Danio rerio Cancer-related nucleoside-triphosphatase (ntpcr)

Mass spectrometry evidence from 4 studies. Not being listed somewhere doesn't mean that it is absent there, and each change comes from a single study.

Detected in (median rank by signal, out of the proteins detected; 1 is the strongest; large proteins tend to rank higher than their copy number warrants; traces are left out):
PAC2 cells; no. 1300 of 6400 (1 study)
sperm; no. 2600 of 4700 (1 study)
liver; no. 3500 of 5200 (1 study)
larva; no. 4100 of 6000 (1 study)